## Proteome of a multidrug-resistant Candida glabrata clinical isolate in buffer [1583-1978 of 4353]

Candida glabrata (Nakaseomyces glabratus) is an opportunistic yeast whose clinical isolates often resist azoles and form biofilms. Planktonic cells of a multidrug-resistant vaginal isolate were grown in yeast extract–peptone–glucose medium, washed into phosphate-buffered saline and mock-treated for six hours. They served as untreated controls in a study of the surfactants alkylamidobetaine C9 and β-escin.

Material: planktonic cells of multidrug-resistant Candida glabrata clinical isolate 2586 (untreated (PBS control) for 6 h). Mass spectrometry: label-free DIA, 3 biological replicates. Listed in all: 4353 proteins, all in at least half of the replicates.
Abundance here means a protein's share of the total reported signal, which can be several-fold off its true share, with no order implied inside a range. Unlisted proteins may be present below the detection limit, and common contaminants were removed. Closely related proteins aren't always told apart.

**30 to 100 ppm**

| Gene | Protein id | Protein |
| --- | --- | --- |
| ABD1 | Q6FML4 | mRNA cap guanine-N(7) methyltransferase |
| ADA3 | Q6FVM6 | Chromatin-remodeling complexes subunit NGG1 |
| AIM23 | Q6FL71 | Altered inheritance of mitochondria protein 23, mitochondrial |
| AIM36 | Q6FJ31 | Altered inheritance of mitochondria protein 36, mitochondrial |
| AIM5 | Q6FQ45 | MICOS complex subunit MIC12 |
| ARG1 | Q6FWJ8 | Argininosuccinate synthase |
| ARP4 | Q6FJV8 | Actin-related protein 4 |
| ASF1 | Q6FL84 | Histone chaperone ASF1 |
| ATG27 | Q6FIW0 | Autophagy-related protein 27 |
| BRE1 | Q6FWF3 | E3 ubiquitin-protein ligase BRE1 |
| BRO1 | Q6FJG8 | Vacuolar protein-sorting protein BRO1 |
| BUR1 | Q6FQ83 | Serine/threonine-protein kinase BUR1 |
| CAGL0A00209g | Q6FXV8 | dolichyl-diphosphooligosaccharide--protein glycotransferase |
| CAGL0A00517g | Q6FXU4 | Calcium-transporting ATPase |
| CAGL0A02552g | Q6FY27 | Septin-type G domain-containing protein |
| CAGL0A04477g | Q6FXS7 | Ubiquitin carboxyl-terminal hydrolase |
| CAGL0B00660g | Q6FX97 | ER membrane protein complex subunit 1 |
| CAGL0B00880g | Q6FX87 | Ribosomal RNA-processing protein 7 |
| CAGL0B01375g | Q6FXB0 | RNA polymerase-associated protein CTR9 |
| CAGL0B01837g | Q6FXD3 | Translation machinery-associated protein 64 |
| CAGL0B01925g | Q6FXC9 | non-specific serine/threonine protein kinase |
| CAGL0B02519g | Q6FXE7 | NADH-cytochrome b5 reductase |
| CAGL0B03179g | Q6FXK6 | Nucleolar protein Dnt1-like N-terminal domain-containing protein |
| CAGL0B03267g | Q6FXK2 | 54S ribosomal protein L27, mitochondrial |
| CAGL0B04367g | Q6FXN5 | Uncharacterized protein |
| CAGL0C00429g | Q6FX44 | V-SNARE coiled-coil homology domain-containing protein |
| CAGL0C00495g | Q6FX41 | Cyclin-dependent kinases regulatory subunit |
| CAGL0C00737g | Q6FX30 | U3 small nucleolar RNA-associated protein 13 C-terminal domain-containing protein |
| CAGL0C01309g | Q6FX13 | Uncharacterized protein |
| CAGL0C01463g | Q6FX06 | Target of rapamycin complex 1 subunit TCO89 |
| CAGL0C01485g | Q6FX05 | PHD-type domain-containing protein |
| CAGL0C01881g | Q6FWY7 | Protein BOI2 |
| CAGL0C02541g | Q6FWV7 | Bromodomain-containing factor 1 |
| CAGL0C03531g | Q6FWR4 | Multifunctional methyltransferase subunit trm112 |
| CAGL0C03674g | Q6FWQ7 | Uncharacterized protein |
| CAGL0C04257g | Q6FWN3 | Hexaprenyl pyrophosphate synthase, mitochondrial |
| CAGL0C04543g | Q6FWM2 | NADP-dependent oxidoreductase domain-containing protein |
| CAGL0C05203g | Q6FWJ4 | MHD domain-containing protein |
| CAGL0D00220g | Q6FWH1 | Shuttling pre-60S factor ECM1 |
| CAGL0D00462g | Q6FWG1 | GATA-type domain-containing protein |
| CAGL0D01144g | Q6FWD0 | Cytochrome B pre-mRNA-processing protein 6 |
| CAGL0D01452g | Q6FWB6 | Calmodulin |
| CAGL0D01672g | Q6FWA6 | Exocyst complex component Sec8 |
| CAGL0D01804g | Q6FWA0 | D-serine dehydratase |
| CAGL0D02024g | Q6FW92 | Large ribosomal subunit protein mL60 |
| CAGL0D02266g | Q6FW81 | Uncharacterized protein |
| CAGL0D02838g | Q6FW55 | AAA+ ATPase domain-containing protein |
| CAGL0D03542g | Q6FW25 | threonine--tRNA ligase |
| CAGL0D04378g | Q6FVY9 | Kinase |
| CAGL0D04708g | Q6FVX8 | Copper transport protein |
| CAGL0D05060g | Q6FVW4 | Serine/threonine-protein phosphatase |
| CAGL0D05544g | Q6FVU4 | Pumilio homology domain family member 3 |
| CAGL0D05874g | Q6FVT0 | U3 small nucleolar ribonucleoprotein protein MPP10 |
| CAGL0D06622g | Q6FVQ1 | GIT Spa2 homology (SHD) domain-containing protein |
| CAGL0E00407g | Q6FVN9 | Protein OCA4 |
| CAGL0E00649g | Q6FVM8 | PPM-type phosphatase domain-containing protein |
| CAGL0E01067g | Q6FVL0 | Assembly chaperone of RPL4 |
| CAGL0E03179g | Q6FVB7 | Protein PTI1 |
| CAGL0E04422g | Q6FV64 | Vacuolar protein sorting-associated protein 29 |
| CAGL0E04444g | Q6FV63 | N-acetyltransferase domain-containing protein |
| CAGL0E05214g | Q6FV29 | NADP-dependent oxidoreductase domain-containing protein |
| CAGL0F00583g | Q6FUU5 | PDZ GRASP-type domain-containing protein |
| CAGL0F02761g | Q6FUK4 | Phosphoribosylglycinamide formyltransferase |
| CAGL0F03531g | Q6FUH1 | mRNA export factor MEX67 |
| CAGL0F05159g | Q6FU98 | Vps72/YL1 C-terminal domain-containing protein |
| CAGL0F05907g | Q6FU66 | Actin-like protein ARP9 |
| CAGL0F06853g | Q6FU28 | Uncharacterized protein |
| CAGL0F06897g | Q6FU26 | Uncharacterized protein |
| CAGL0F07117g | Q6FU16 | Uncharacterized protein |
| CAGL0F07315g | Q6FU09 | 5'-AMP-activated protein kinase subunit gamma |
| CAGL0F08393g | Q6FTW1 | Clathrin/coatomer adaptor adaptin-like N-terminal domain-containing protein |
| CAGL0F08481g | Q6FTV7 | PhoD-like phosphatase domain-containing protein |
| CAGL0F08503g | Q6FTV6 | GTP cyclohydrolase 1 |
| CAGL0F08635g | Q6FTV0 | Cullin family profile domain-containing protein |
| CAGL0F08723g | Q6FTU6 | ethanolamine-phosphate cytidylyltransferase |
| CAGL0G00440g | Q6FTR0 | serine C-palmitoyltransferase |
| CAGL0G00550g | Q6FTQ5 | Proline-rich protein HUA1 |
| CAGL0G00968g | Q6FTP1 | WH2 domain-containing protein |
| CAGL0G01144g | Q6FTN3 | Importin-95 |
| CAGL0G01628g | Q6FTL2 | Uncharacterized protein |
| CAGL0G01925g | Q6FTJ9 | Uncharacterized protein |
| CAGL0G03113g | Q6FTE6 | Exosome complex component RRP46 |
| CAGL0G03399g | Q6FTD3 | Uncharacterized protein |
| CAGL0G04103g | Q6FTA3 | AP complex subunit beta |
| CAGL0G04829g | Q6FT74 | Protein PSP2 |
| CAGL0G04895g | Q6FT71 | Actin-related protein 2/3 complex subunit 3 |
| CAGL0G05379g | Q6FT50 | Glycolytic genes transcriptional activator GCR2 |
| CAGL0G06402g | Q6FT04 | Electron transfer flavoprotein-ubiquinone oxidoreductase |
| CAGL0G06666g | Q6FSZ4 | DNA polymerase |
| CAGL0G07469g | Q6FSV8 | J domain-containing protein |
| CAGL0G09669g | Q6FSL4 | Translation initiation factor eIF2B subunit beta |
| CAGL0H00737g | Q6FSG3 | GTPase-activating protein GYP5 |
| CAGL0H00781g | Q6FSG1 | Uncharacterized protein |
| CAGL0H01881g | Q6FSB3 | Thymidylate kinase |
| CAGL0H02343g | Q6FS97 | Histone deacetylase complex subunit SAP30 Sin3 binding domain-containing protein |
| CAGL0H02365g | Q6FS96 | Uncharacterized protein |
| CAGL0H02673g | Q6FS83 | Ribosome biogenesis protein UTP30 |
| CAGL0H02937g | Q6FS73 | U3 small nucleolar RNA-associated protein 18 |
| CAGL0H03069g | F2Z6H6 | Peptidase S59 domain-containing protein |
| CAGL0H03289g | Q6FS58 | MINDY deubiquitinase domain-containing protein |
| CAGL0H05225g | Q6FRX1 | N-acetylglucosamine-induced protein 1 |
| CAGL0H05929g | Q6FRU0 | GYF domain-containing protein |
| CAGL0H06281g | Q6FRS6 | Protein phosphatase PP2A regulatory subunit A |
| CAGL0H06523g | Q6FRR5 | Pantoate--beta-alanine ligase |
| CAGL0H06809g | Q6FRQ2 | Vacuolar protein sorting-associated protein 51 |
| CAGL0H06897g | Q6FRP8 | Transcription initiation factor TFIID subunit 13 |
| CAGL0H06919g | Q6FRP7 | Endoplasmic oxidoreductin-1 |
| CAGL0H07205g | Q6FRN4 | Uncharacterized protein |
| CAGL0H07557g | Q6FRL8 | C2H2-type domain-containing protein |
| CAGL0H07931g | Q6FRK1 | THUMP domain-containing protein |
| CAGL0H08778g | Q6FRG4 | PUM-HD domain-containing protein |
| CAGL0H10076g | Q6FRA9 | Protein MRH1 |
| CAGL0H10186g | Q6FRA4 | Ubiquitin carboxyl-terminal hydrolase |
| CAGL0H10472g | Q6FR91 | Transcription factor Iwr1 domain-containing protein |
| CAGL0H10582g | Q6FR86 | Ubiquitin carboxyl-terminal hydrolase |
| CAGL0I00264g | Q6FR80 | Glutathione peroxidase |
| CAGL0I00638g | Q6FR63 | NAD-dependent epimerase/dehydratase domain-containing protein |
| CAGL0I02838g | Q6FQX0 | C2H2-type domain-containing protein |
| CAGL0I03542g | Q6FQU2 | DNA damage-binding protein CMR1 |
| CAGL0I03630g | Q6FQT8 | DNA-directed RNA polymerase III subunit RPC4 |
| CAGL0I04268g | Q6FQR0 | Protein YIP |
| CAGL0I05456g | Q6FQK8 | Protein MPE1 |
| CAGL0I05588g | Q6FQK2 | tRNA-dihydrouridine synthase |
| CAGL0I07073g | Q6FQD7 | Anaphase-promoting complex subunit 4-like WD40 domain-containing protein |
| CAGL0I07161g | Q6FQD3 | Uncharacterized protein |
| CAGL0I08107g | Q6FQ92 | Protein NBA1 |
| CAGL0I08481g | Q6FQ77 | 37S ribosomal protein MRP2, mitochondrial |
| CAGL0I09482g | Q6FQ35 | UBX domain-containing protein |
| CAGL0I10670g | Q6FPZ0 | CCAAT-binding factor domain-containing protein |
| CAGL0I10835g | Q6FPY3 | ADP-ribosylation factor-like protein 1 |
| CAGL0J01485g | Q6FPR8 | OTU domain-containing protein |
| CAGL0J01936g | Q6FPQ5 | J domain-containing protein |
| CAGL0J03146g | Q6FPK3 | Ribonucleoside-diphosphate reductase |
| CAGL0J03300g | Q6FPJ6 | Aminopeptidase P N-terminal domain-containing protein |
| CAGL0J03894g | Q6FPH0 | Dihydrofolate reductase |
| CAGL0J04334g | Q6FPF0 | Ribonucleases P/MRP subunit Pop8-like domain-containing protein |
| CAGL0J04444g | Q6FPE5 | DNA replication licensing factor MCM2 |
| CAGL0J05280g | Q6FPB0 | Transcription factor CBF/NF-Y/archaeal histone domain-containing protein |
| CAGL0J05478g | Q6FPA1 | Small ribosomal subunit protein uS13m |
| CAGL0J05698g | Q6FP91 | DNA-directed RNA polymerase III subunit |
| CAGL0J05720g | Q6FP90 | Processing of GAS1 and ALP protein 2 |
| CAGL0J05742g | Q6FP89 | CAP-Gly domain-containing protein |
| CAGL0J06094g | Q6FP73 | Ribosome assembly protein 1 |
| CAGL0J06424g | Q6FP58 | DNA replication licensing factor MCM6 |
| CAGL0J07040g | Q6FP32 | Glycerophosphodiester phosphodiesterase GDE1 |
| CAGL0J07106g | Q6FP29 | Transcription initiation factor IIA large subunit |
| CAGL0J07458g | Q6FP13 | Uncharacterized protein |
| CAGL0J07722g | Q6FP01 | Vacuolar protein sorting-associated protein 75 |
| CAGL0J07832g | Q6FNZ6 | Large ribosomal subunit protein mL46 |
| CAGL0J07920g | Q6FNZ2 | Folic acid synthesis protein fol1 |
| CAGL0J08569g | Q6FNW4 | Dolichyl-diphosphooligosaccharide--protein glycosyltransferase subunit 3 |
| CAGL0J09130g | Q6FNT8 | R3H domain-containing protein |
| CAGL0J09790g | Q6FNQ9 | Mitochondrial GTP/GDP carrier protein 1 |
| CAGL0J10340g | Q6FNN3 | Nucleoporin SEH1 |
| CAGL0J10582g | Q6FNM2 | Protein PSP2 |
| CAGL0J10670g | Q6FNL9 | MIF4G domain-containing protein |
| CAGL0J11814g | F2Z6G5 | HIT-type domain-containing protein |
| CAGL0K00231g | Q6FNG0 | 5-oxoprolinase |
| CAGL0K00935g | Q6FNC9 | Rhodanese domain-containing protein |
| CAGL0K02211g | Q6FN73 | Uncharacterized protein |
| CAGL0K02431g | Q6FN63 | DNA replication licensing factor MCM4 |
| CAGL0K03069g | Q6FN36 | Cytochrome b5 heme-binding domain-containing protein |
| CAGL0K03575g | Q6FN14 | Uncharacterized protein |
| CAGL0K03707g | Q6FN08 | Uncharacterized protein |
| CAGL0K03729g | Q6FN07 | Nuclear cap-binding protein complex subunit 1 |
| CAGL0K03949g | Q6FMZ7 | CTLH domain-containing protein |
| CAGL0K04807g | Q6FMV9 | Vacuolar import and degradation protein 27 |
| CAGL0K05093g | Q6FMU6 | AAA+ ATPase domain-containing protein |
| CAGL0K05665g | Q6FMS2 | Trans-sulfuration enzyme |
| CAGL0K06435g | Q6FMP1 | DUF3020 domain-containing protein |
| CAGL0K06655g | Q6FMN2 | RRM domain-containing protein |
| CAGL0K07700g | Q6FMI8 | DUF3835 domain-containing protein |
| CAGL0K07964g | Q6FMH7 | Transcription initiation factor IIB |
| CAGL0K08954g | Q6FMD4 | EF-hand domain-containing protein |
| CAGL0K09042g | Q6FMD0 | Translation machinery-associated protein 16 |
| CAGL0K09284g | Q6FMC1 | Small-subunit processome Utp12 domain-containing protein |
| CAGL0K10362g | Q6FM74 | Mitochondrial ornithine transporter 1 |
| CAGL0K10758g | Q6FM60 | Signal peptidase complex subunit 2 |
| CAGL0K12738g | Q6FLX4 | Iron transport multicopper oxidase FET5 |
| CAGL0K12782g | Q6FLX2 | Ubiquitin thioesterase OTU |
| CAGL0K12804g | Q6FLX1 | C2H2-type domain-containing protein |
| CAGL0K12914g | Q6FLW6 | L-type lectin-like domain-containing protein |
| CAGL0L01419g | Q6FLR0 | Manganese-transporting ATPase 1 |
| CAGL0L01551g | Q6FLQ4 | Protein SUR7 |
| CAGL0L01969g | Q6FLN9 | GS1 |
| CAGL0L02871g | Q6FLJ8 | Nucleolar complex protein 2 |
| CAGL0L03025g | F2Z5X1 | DNA-directed RNA polymerase III subunit RPC5 |
| CAGL0L03872g | Q6FLF2 | DNA-directed RNA polymerase RBP11-like dimerisation domain-containing protein |
| CAGL0L03938g | Q6FLE9 | AB hydrolase-1 domain-containing protein |
| CAGL0L04004g | Q6FLE6 | Nudix hydrolase domain-containing protein |
| CAGL0L04708g | Q6FLB4 | LYC1 C-terminal domain-containing protein |
| CAGL0L04928g | Q6FLA5 | Peptidase S59 domain-containing protein |
| CAGL0L05104g | Q6FL98 | Kinesin motor domain-containing protein |
| CAGL0L05852g | Q6FL65 | Nucleoporin NUP49/NSP49 |
| CAGL0L06248g | Q6FL47 | Uncharacterized protein |
| CAGL0L07062g | Q6FL10 | RRM Nup35-type domain-containing protein |
| CAGL0L07172g | Q6FL05 | Dolichyl-phosphate-mannose--protein mannosyltransferase |
| CAGL0L07832g | Q6FKX6 | WKF domain-containing protein |
| CAGL0L08294g | Q6FKV7 | Dystroglycan-type cadherin-like domain-containing protein |
| CAGL0L08998g | Q6FKS7 | Pseudouridine synthase I TruA alpha/beta domain-containing protein |
| CAGL0L09130g | Q6FKS2 | Nuclear pore protein |
| CAGL0L09647g | Q6FKQ3 | Uncharacterized protein |
| CAGL0L09801g | Q6FKP6 | Protein farnesyltransferase/geranylgeranyltransferase type-1 subunit alpha |
| CAGL0L10472g | Q6FKM2 | PX domain-containing protein |
| CAGL0L10604g | Q6FKL6 | t-SNARE coiled-coil homology domain-containing protein |
| CAGL0L11066g | Q6FKJ5 | Phosducin domain-containing protein |
| CAGL0L11638g | Q6FKH0 | Uncharacterized protein |
| CAGL0L12144g | Q6FKE8 | Bud site selection protein RAX2 |
| CAGL0L13222g | Q6FKA0 | Protein SIC1 |
| CAGL0L13244g | Q6FK99 | L-type lectin-like domain-containing protein |
| CAGL0M00660g | Q6FK70 | V-type proton ATPase subunit |
| CAGL0M01474g | Q6FK35 | Transcription factor CBF/NF-Y/archaeal histone domain-containing protein |
| CAGL0M01936g | Q6FK15 | Vacuolar membrane protease |
| CAGL0M02409g | Q6FJZ3 | Ribosome biogenesis protein NOP53 |
| CAGL0M02563g | Q6FJY6 | Transcriptional regulatory protein UME1 |
| CAGL0M02673g | Q6FJY1 | Cytochrome c oxidase assembly protein COX11, mitochondrial |
| CAGL0M03575g | Q6FJU3 | AAA+ ATPase domain-containing protein |
| CAGL0M03619g | Q6FJU1 | tRNA pseudouridine(55) synthase |
| CAGL0M03707g | Q6FJT7 | Protein MON2 |
| CAGL0M04521g | Q6FJQ0 | Diphthine--ammonia ligase |
| CAGL0M04631g | Q6FJP5 | Small nuclear ribonucleoprotein Sm D3 |
| CAGL0M05357g | Q6FJL5 | Bud emergence protein 1 |
| CAGL0M05775g | Q6FJJ7 | 60S ribosome subunit biogenesis protein NIP7 |
| CAGL0M05863g | Q6FJJ3 | Transcription initiation factor IIE subunit beta |
| CAGL0M06237g | Q6FJH6 | alcohol O-acetyltransferase |
| CAGL0M06369g | Q6FJH0 | Elongator complex protein 3 |
| CAGL0M07007g | Q6FJE2 | PI31 proteasome regulator C-terminal domain-containing protein |
| CAGL0M07205g | Q6FJD3 | Uncharacterized protein |
| CAGL0M07678g | Q6FJB2 | Bud22 domain-containing protein |
| CAGL0M07898g | Q6FJA4 | TOG domain-containing protein |
| CAGL0M08316g | Q6FJ87 | Protein kinase domain-containing protein |
| CAGL0M08404g | Q6FJ83 | cAMP-dependent protein kinase |
| CAGL0M09108g | Q6FJ53 | Protein JSN1 |
| CAGL0M09955g | Q6FJ15 | C2H2-type domain-containing protein |
| CAGL0M10505g | Q6FIZ1 | HMG box domain-containing protein |
| CAGL0M10571g | Q6FIY8 | O-acyltransferase |
| CAGL0M11550g | Q6FIV1 | Cell division control protein 45 |
| CAGL0M12474g | Q6FIQ9 | Uncharacterized protein |
| CAGL0M12793g | Q6FIP5 | Uncharacterized protein |
| CAGL0M12969g | Q6FIN7 | Uncharacterized protein |
| CAGL0M13211g | Q6FIM6 | Uncharacterized protein |
| CAGL0M13255g | Q6FIM4 | Endoplasmic reticulum transmembrane protein |
| CAGL0M13783g | Q6FIK1 | ubiquitinyl hydrolase 1 |
| CBK1 | Q6FP74 | Serine/threonine-protein kinase CBK1 |
| CDC123 | Q6FNU7 | Cell division cycle protein 123 |
| CDC34 | Q6FV56 | UBC core domain-containing protein |
| CEG1 | Q6FQ31 | mRNA-capping enzyme subunit alpha |
| CIA1 | Q6FJ73 | Probable cytosolic iron-sulfur protein assembly protein 1 |
| CKB2 | Q6FR49 | Casein kinase II subunit beta |
| COQ5 | Q6FP47 | 2-methoxy-6-polyprenyl-1,4-benzoquinol methylase, mitochondrial |
| COQ7 | Q6FM78 | 5-demethoxyubiquinone hydroxylase, mitochondrial |
| COX9 | Q6FWE8 | Cytochrome c oxidase subunit 9, mitochondrial |
| CRZ1 | Q6FJF0 | C2H2-type domain-containing protein |
| DAD2 | Q6FTI5 | DASH complex subunit DAD2 |
| DBP1 | Q6FP38 | ATP-dependent RNA helicase DBP1 |
| ERB1 | Q6FLA4 | Ribosome biogenesis protein ERB1 |
| ERG7 | Q6FNL2 | Terpene cyclase/mutase family member |
| FPR4 | Q6FK71 | FK506-binding protein 4 |
| FYV7 | Q6FUQ5 | rRNA-processing protein FYV7 |
| GSH2 | Q6FUT4 | Glutathione synthetase |
| HAL9 | Q6FQA8 | Zn(2)-C6 fungal-type domain-containing protein |
| HAT2 | Q6FXI8 | Histone acetyltransferase type B subunit 2 |
| HEM15 | Q6FLB6 | Ferrochelatase |
| INN1 | Q6FP92 | C2 domain-containing protein |
| INP53 | Q6FXM3 | phosphoinositide 5-phosphatase |
| LYS2 | Q6FMI5 | L-2-aminoadipate reductase large subunit |
| LYS4 | Q6FM51 | Homoaconitase, mitochondrial |
| MED4 | Q6FLB8 | Mediator of RNA polymerase II transcription subunit 4 |
| MED6 | Q6FW12 | Mediator of RNA polymerase II transcription subunit 6 |
| MED8 | Q6FJM0 | Mediator of RNA polymerase II transcription subunit 8 |
| MGM101 | Q6FK91 | Mitochondrial genome maintenance protein MGM101 |
| MRPL4 | Q6FK61 | Large ribosomal subunit protein uL29m |
| MSC6 | Q6FW79 | Meiotic sister-chromatid recombination protein 6, mitochondrial |
| NAS6 | Q6FL31 | Uncharacterized protein |
| NAT10 | Q6FMA6 | RNA cytidine acetyltransferase |
| NOP12 | Q6FUS6 | Nucleolar protein 12 |
| NPL4 | Q6FJI2 | Nuclear protein localization protein 4 |
| NSA1 | Q6FU05 | Ribosome biogenesis protein NSA1 |
| NUF2 | Q6FNH8 | Probable kinetochore protein NUF2 |
| PDC5 | Q6FTF3 | Pyruvate decarboxylase |
| PGD1 | Q6FXZ4 | Mediator of RNA polymerase II transcription subunit 3 |
| PHM1 | Q6FUM8 | SPX domain-containing protein |
| PHO85 | Q6FKD4 | Negative regulator of the PHO system |
| PMT2 | Q6FNV6 | Dolichyl-phosphate-mannose--protein mannosyltransferase |
| POG1 | Q6FSQ6 | Transcriptional activator POG1 |
| PRS2 | Q6FQK6 | ribose-phosphate diphosphokinase |
| PSD1 | Q6FP67 | Phosphatidylserine decarboxylase proenzyme 1, mitochondrial |
| PUP1 | Q6FIN8 | PDR1 up-regulated protein 1 |
| PUS1 | Q6FV05 | tRNA pseudouridine synthase 1 |
| PXR1 | Q6FTR8 | Protein PXR1 |
| RAP1 | F2Z6A0 | DNA-binding protein RAP1 |
| RBX1 | B4UMZ3 | RING-type domain-containing protein |
| RIX1 | Q6FW61 | Pre-rRNA-processing protein RIX1 |
| RLP7 | Q6FS36 | Ribosome biogenesis protein RLP7 |
| ROT2 | Q6FML8 | Glucosidase II subunit alpha |
| ROX3 | Q6FJ36 | Mediator of RNA polymerase II transcription subunit 19 |
| RPL9A | Q6FV39 | L8 |
| RRP36 | Q6FJP1 | rRNA biogenesis protein RRP36 |
| RSE1 | Q6FLQ6 | Pre-mRNA-splicing factor RSE1 |
| SBE22 | Q6FKH3 | Protein SBE22 |
| SEC22 | Q6FWT0 | Protein transport protein SEC22 |
| SEC231 | Q6FSK3 | Protein transport protein SEC23-1 |
| SFH1 | Q6FTV3 | Chromatin structure-remodeling complex subunit SFH1 |
| SFH5 | Q6FQI6 | Phosphatidylinositol transfer protein SFH5 |
| SKO1 | Q6FP69 | BZIP domain-containing protein |
| SMD2 | Q6FUA7 | Small nuclear ribonucleoprotein Sm D2 |
| SOP4 | Q6FNE2 | Protein SOP4 |
| SPB1 | Q6FX63 | AdoMet-dependent rRNA methyltransferase SPB1 |
| SRB7 | Q6FNK3 | Mediator of RNA polymerase II transcription subunit 21 |
| SSU72 | Q6FMU7 | RNA polymerase II subunit A C-terminal domain phosphatase SSU72 |
| STE20 | Q6FN53 | Serine/threonine-protein kinase STE20 |
| STH1 | Q6FSQ1 | Nuclear protein STH1/NPS1 |
| SUM1 | Q6FNK6 | SUM1 |
| SUR4 | Q6FT73 | Elongation of fatty acids protein |
| SWI6 | Q6FX76 | Uncharacterized protein |
| TAH18 | Q6FRH1 | NADPH-dependent diflavin oxidoreductase 1 |
| TFB3 | Q6FMP4 | RNA polymerase II transcription factor B subunit 3 |
| TIM8 | Q6FK81 | Mitochondrial import inner membrane translocase subunit TIM8 |
| TMN2 | Q6FXE0 | Transmembrane 9 superfamily member |
| TRM10 | Q6FQB2 | tRNA (guanine(9)-N1)-methyltransferase |
| TRM44 | Q6FKD6 | tRNA (uracil-O(2)-)-methyltransferase |
| TRM61 | Q6FL77 | tRNA (adenine(58)-N(1))-methyltransferase catalytic subunit TRM61 |
| TRM8 | Q6FNR1 | tRNA (guanine-N(7)-)-methyltransferase |
| UTP25 | Q6FVZ6 | U3 small nucleolar RNA-associated protein 25 |
| VIP1 | Q6FJ21 | Inositol hexakisphosphate and diphosphoinositol-pentakisphosphate kinase |
| VMA13 | Q6FMT5 | V-type proton ATPase subunit H |
| VPS10 | Q6FPF1 | Vacuolar protein sorting/targeting protein 10 |
| YAK1 | Q6FQI8 | Protein kinase domain-containing protein |
| YFH1 | Q6FJK3 | ferroxidase |
| YPK2 | Q6FN22 | non-specific serine/threonine protein kinase |
| YPS8 | Q6FVH6 | Peptidase A1 domain-containing protein |
| YRA2 | Q6FNF9 | RNA annealing protein YRA2 |
| ZCF11 | Q6FU91 | Zn(2)-C6 fungal-type domain-containing protein |

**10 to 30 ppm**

| Gene | Accession | Protein name |
| --- | --- | --- |
| BUR2 | Q6FX19 | Protein BUR2 |
| CAGL0A00539g | Q6FXU3 | Uncharacterized protein |
| CAGL0A03454g | Q6FY75 | Bromo domain-containing protein |
| CAGL0A03927g | Q6FY98 | Vps72/YL1 C-terminal domain-containing protein |
| CAGL0C01375g | Q6FX10 | Jacalin-type lectin domain-containing protein |
| CAGL0C03509g | Q6FWR5 | non-specific serine/threonine protein kinase |
| CAGL0C04499g | Q6FWM3 | PPM-type phosphatase domain-containing protein |
| CAGL0E05918g | Q6FUZ8 | PHO85 cyclin-8 |
| CAGL0F00297g | Q6FUV7 | Glycosyltransferase HOC1 |
| CAGL0F01111g | Q6FUS2 | Uncharacterized protein |
| CAGL0F07381g | Q6FU06 | TBP-associated factor 6 |
| CAGL0G00352g | Q6FTR4 | Cytidyltransferase-like domain-containing protein |
| CAGL0G01386g | Q6FTM2 | PH domain-containing protein |
| CAGL0G01881g | Q6FTK1 | Large ribosomal subunit protein mL43 |
| CAGL0G07403g | Q6FSW1 | Inner nuclear membrane protein SRC1 |
| CAGL0G08382g | Q6FSR6 | RNA end formation protein 2 |
| CAGL0G08822g | Q6FSP8 | Cell morphogenesis protein PAG1 |
| CAGL0H02805g | Q6FS78 | Structural maintenance of chromosomes protein |
| CAGL0H03553g | Q6FS46 | non-specific serine/threonine protein kinase |
| CAGL0H08063g | Q6FRJ5 | 2,4-dienoyl-CoA reductase [(3E)-enoyl-CoA-producing] |
| CAGL0H08261g | Q6FRI6 | UspA domain-containing protein |
| CAGL0H09328g | Q6FRE0 | Complex III subunit 9 |
| CAGL0I05962g | Q6FQI5 | IME2-dependent-signaling protein |
| CAGL0I08217g | Q6FQ89 | CAAX prenyl protease |
| CAGL0I08239g | Q6FQ88 | PCI domain-containing protein |
| CAGL0I08503g | Q6FQ76 | phosphoadenylyl-sulfate reductase (thioredoxin) |
| CAGL0I08987g | Q6FQ57 | Argininosuccinate lyase |
| CAGL0J04026g | Q6FPG4 | HMG2-induced ER-remodeling protein 1 |
| CAGL0J07260g | Q6FP22 | Rab proteins geranylgeranyltransferase component A |
| CAGL0J10362g | Q6FNN2 | 5'-deoxynucleotidase |
| CAGL0J11308g | Q6FNJ0 | non-specific serine/threonine protein kinase |
| CAGL0K01485g | Q6FNA5 | Pseudouridine synthase |
| CAGL0K06479g | Q6FMN9 | non-specific serine/threonine protein kinase |
| CAGL0K12936g | Q6FLW5 | SWI/SNF global transcription activator complex subunit SWP82 |
| CAGL0L02805g | Q6FLK1 | Nicotinate phosphoribosyltransferase |
| CAGL0L06534g | Q6FL35 | KNR4/SMI1 homolog |
| CAGL0L08756g | Q6FKT8 | Uncharacterized protein |
| CAGL0M00396g | Q6FK82 | TEL2-interacting protein 2 |
| CAGL0M00946g | Q6FK57 | Pre-rRNA-processing protein TSR2 |
| CAGL0M01694g | Q6FK26 | Uncharacterized protein |
| CAGL0M01914g | Q6FK16 | Uncharacterized protein |
| CAGL0M08008g | Q6FJA0 | RAVE complex protein Rav1 C-terminal domain-containing protein |
| CAGL0M08844g | Q6FJ64 | Ribosomal lysine N-methyltransferase 4 |
| CWC24 | Q6FXX1 | Pre-mRNA-splicing factor CWC24 |
| DDI1 | Q6FQE9 | DNA damage-inducible protein 1 |
| DEP1 | Q6FRS3 | Transcriptional regulatory protein DEP1 |
| ISU1 | Q6FJY3 | Iron sulfur cluster assembly protein 1, mitochondrial |
| KRE5 | Q6FV20 | Killer toxin-resistance protein 5 |
| MDE1 | Q6FJA5 | Methylthioribulose-1-phosphate dehydratase |
| MNN2 | Q6FQP8 | Alpha-1,2-mannosyltransferase MNN2 |
| MSH2 | Q6FQA9 | DNA mismatch repair protein MSH2 |
| MYO5 | Q6FN18 | Myosin-5 |
| PAN2 | Q6FS70 | PAN2-PAN3 deadenylation complex catalytic subunit PAN2 |
| PBN1 | Q6FX62 | Protein PBN1 |
| PIR1 | Q6FQH4 | Cell wall mannoprotein PIR1-like C-terminal domain-containing protein |
| SNX3 | Q6FT03 | Sorting nexin-3 |
| SNX4 | Q6FPT9 | Sorting nexin-4 |
| SPE2 | Q6FS85 | adenosylmethionine decarboxylase |
| SPT4 | Q6FMX1 | Transcription elongation factor SPT4 |
| SWI4 | Q6FXS3 | HTH APSES-type domain-containing protein |
| URE2 | Q8NJR5 | Protein URE2 |
| VPS27 | Q6FQJ1 | Vacuolar protein sorting-associated protein 27 |
| ZRG8 | Q6FWW3 | Zinc-regulated protein 8 |